**ftnA Bacterial non-heme ferritin in Escherichia coli [P0A998]**

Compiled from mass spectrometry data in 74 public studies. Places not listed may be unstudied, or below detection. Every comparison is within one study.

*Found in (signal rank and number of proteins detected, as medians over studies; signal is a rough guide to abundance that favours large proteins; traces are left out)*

- cultured cells (Escherichia coli with Eggerthella lenta)	#110 of 1300 (1 study)
- cultured cells (Escherichia coli with Escherichia phage hildybeyeler)	#220 of 2400 (1 study)
- cultured cells (Escherichia coli with Piromyces finnis)	#300 of 1600 (1 study)
- adhered cells	#250 of 1000 (1 study)
- cultured cells	#380 of 1700 (60 studies, middle half 220 to 620)
- biofilm	#520 of 2100 (2 studies, 370 to 670)
- cultured cells (Escherichia coli with Escherichia virus T7)	#710 of 2700 (1 study)
- SNU-C5 cells (Homo sapiens with Escherichia coli)	#6400 of 9100 (1 study)

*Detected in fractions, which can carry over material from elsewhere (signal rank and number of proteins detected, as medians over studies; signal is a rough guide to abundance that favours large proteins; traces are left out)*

- cultured cells, soluble high molecular weight fraction	#100 of 1800 (1 study)
- cultured cells, 20S particles	#84 of 1100 (1 study)
- cultured cells, ribosomes	#70 of 460 (2 studies, 64 to 75)
- cultured cells, inclusion bodies	#140 of 1100 (1 study)
- cultured cells, extracellular vesicles	#120 of 660 (2 studies, 110 to 120)
- cultured cells, soluble fraction	#250 of 2100 (1 study)
- cultured cells, 30S ribosomal particles	#260 of 1000 (1 study)
- cultured cells, insoluble fraction	#380 of 2000 (2 studies, 150 to 620)
- cultured cells, 40S particles	#300 of 1000 (1 study)

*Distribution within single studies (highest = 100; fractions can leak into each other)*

- fractions of cultured cells: Tris/Triton X-100-soluble fraction 100, Tris-soluble fraction 38

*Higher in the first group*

- Escherichia coli K-12 cells | valine added vs no addition, editing-deficient IleRS with clpB deletion | 1.5× (n=4)
- Escherichia coli K-12 cells | valine added vs no addition, editing-deficient IleRS | 1.8× (n=4)
- Escherichia coli K-12 cells | norvaline added vs no addition, editing-deficient IleRS | 1.6× (n=4)
- Escherichia coli W3110 Δrha cells carrying a rhamnose-inducible expression vector, grown in LB | periplasmic hGH production (DsbA signal peptide) vs empty vector | 1.9× (n=3)
- Escherichia coli W3110 Δrha cells carrying a rhamnose-inducible expression vector, grown in LB | periplasmic hGH production (OmpA signal peptide) vs empty vector | 1.6× (n=3)
- extraintestinal pathogenic Escherichia coli strain UTI89 grown in LB to mid-log phase | miaA deletion vs wild type | 1.7× (n=3)
- Escherichia coli K-12 MG1655 cells grown in Gutnick minimal medium and nitrogen-starved for 24 h | hfq deletion vs wild type | 2.5× (n=3)
- Escherichia coli BW25113 cells grown anaerobically in LB with nitrate | tusA deletion vs wild type | 1.9× (n=3)
- Escherichia coli ATCC 25922 cells grown in LB to early stationary phase | corramycin (0.125x MIC) vs DMSO | 1.5× (n=4)
- engineered formatotrophic Escherichia coli K4 strains carrying the mevalonate pathway plasmid | evolved K4Me2 vs K4e parental strain, during mevalonate production | 1.6× (n=4)
- engineered formatotrophic Escherichia coli K4 strains | K4M* strain vs K4e parental strain | 4× (n=3)
- engineered formatotrophic Escherichia coli K4 strains | evolved K4Me1 vs K4e parental strain | 3.2× (n=3)
- engineered formatotrophic Escherichia coli K4 strains | evolved K4Me2 vs K4e parental strain | 3.3× (n=3)
- Escherichia coli BLR(DE3) cells grown in Luria Bertani broth | stationary phase (22 h) vs exponential phase (3 h) | 4.5× (n=5)
- engineered E. coli strain MX203 cultures | 0.05 mM IPTG vs no IPTG, phaB plasmid | 1.9× (n=3)
- engineered E. coli strain MX203 cultures | 0.5 mM IPTG vs no IPTG, phaB plasmid | 1.8× (n=3)
- human SNU-C5 colorectal cancer cells | EPEC-0 infection (2 h) vs uninfected | 4.5× (n=2)
- human SNU-C5 colorectal cancer cells | EPEC-1 infection (2 h) vs uninfected | 22× (n=2)
- human SNU-C5 colorectal cancer cells | EPEC-2 infection (2 h) vs uninfected | 19× (n=2)
- human SNU-C5 colorectal cancer cells | EPEC-1 TirAA infection (2 h) vs uninfected | 25× (n=2)

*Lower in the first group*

- Escherichia coli K12 cells recovered from titanium discs after 24 h | nanopillar surface NW-850-5 vs smooth titanium control surface | 2.3× (n=3)
- uropathogenic Escherichia coli CFT073 cells grown in MOPS glucose minimal medium | fur deletion vs wild type, anaerobic growth | 2.9× (n=3)
- uropathogenic Escherichia coli CFT073 cells grown in MOPS glucose minimal medium | fur ryhB double deletion vs wild type, anaerobic growth | 4× (n=3)
- uropathogenic Escherichia coli CFT073 cells grown in MOPS glucose minimal medium | aerobic vs anaerobic growth, wild type | 4.4× (n=3)
- Escherichia coli K-12 MG1655 cells grown in MOPS glucose minimal medium | fur deletion vs wild type, anaerobic growth | 3.2× (n=3); this study has 2 more such comparisons
- Escherichia coli K-12 cells growing in LB | 90 min outgrowth vs stationary phase (0 min) | 4.9× (n=2)
- OOPS interphase (protein-RNA adducts) from UV-cross-linked Escherichia coli K-12 DH5α cells grown in M9LB medium | early stationary phase vs exponential phase | 1.4× (n=3)
- Escherichia coli K-12 MG1655 cells grown in Gutnick minimal medium and nitrogen-starved for 24 h | sdsR deletion vs wild type | 2.7× (n=3)
- Escherichia coli ATCC 25922 grown to early stationary phase in Mueller-Hinton broth | nitroxoline-resistant mutant M1 vs wild type | 2.7× (n=4)
- Escherichia coli ATCC 25922 grown to early stationary phase in Mueller-Hinton broth | nitroxoline-resistant mutant M7 vs wild type | 2.3× (n=4)
- Escherichia coli BW25113 cells grown anaerobically in LB with nitrate | 2,2'-dipyridyl (iron chelation) vs no chelator, in tusA deletion | 6.9× (n=3)
- Escherichia coli BW25113 cells grown in M9 minimal medium | glucose plus casamino acids vs glucose only, wild type | 3× (n=3)
- Escherichia coli BW25113 cells grown in M9 minimal medium | glucose plus casamino acids vs glucose only, argR deletion | 3.3× (n=3)
- Escherichia coli cells grown in M9 minimal medium | glucose plus casamino acids vs glucose only, strain LY177 | 3.5× (n=3)
- engineered fermentation-deficient Escherichia coli CM15 strain expressing the rBOX fatty-alcohol pathway, grown on glucose in M9 medium | evolved clones after 18 rounds of adaptive evolution vs starting unevolved strain | 3.6× (n=3)
- Escherichia coli BW25113 cells grown in Mueller Hinton broth, exponential phase | tolC ybjP double deletion vs wild type, exponential phase | 1.6× (n=3)

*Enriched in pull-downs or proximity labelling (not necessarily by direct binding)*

- streptavidin pull-downs from wild-type Escherichia coli cell lysate | Ap3A photoaffinity probe with UV vs beads only | 10× (n=3)
- streptavidin pull-downs from wild-type Escherichia coli cell lysate | Ap3A photoaffinity probe vs control compound con-1 | 12× (n=3)
- streptavidin pull-downs from wild-type Escherichia coli cell lysate | Ap4A photoaffinity probe with UV vs beads only | 8.6× (n=3)
- streptavidin pull-downs from wild-type Escherichia coli cell lysate | Ap4A photoaffinity probe vs control compound con-1 | 8.6× (n=3)
- streptavidin pull-downs from wild-type Escherichia coli cell lysate | Ap4A photoaffinity probe with UV vs without UV | 4.4× (n=3)
- soluble lysate of Escherichia coli on Ni-NTA columns | Resc4 pull-down vs column without bait | 13× (n=2)

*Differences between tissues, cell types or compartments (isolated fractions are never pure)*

- Escherichia coli K-12 MG1655 cells grown in LB to early stationary phase | Tris/Triton X-100-soluble fraction vs Tris-soluble fraction | 2.7× higher (n=3)
- Escherichia coli cultured cells | outer membrane vesicles vs parent whole bacteria | 2.4× lower (n=3)